Carbonic anhydrase 2 (mtcA2), Mycobacterium tuberculosis [P9WPJ9]

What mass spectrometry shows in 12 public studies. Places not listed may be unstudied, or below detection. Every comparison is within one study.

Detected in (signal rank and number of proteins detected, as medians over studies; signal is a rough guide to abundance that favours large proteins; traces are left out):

- cultured cells	#480 of 2000 (11 studies, middle half 420 to 1100)

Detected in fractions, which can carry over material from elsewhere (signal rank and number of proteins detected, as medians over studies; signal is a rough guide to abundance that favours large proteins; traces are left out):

- cultured cells, culture medium	#210 of 780 (1 study)

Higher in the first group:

- culture filtrate of Mycobacterium tuberculosis clinical isolate S169 cultures | acid stress pH 4.5 vs pH 6.5 | 2.4x (n=3)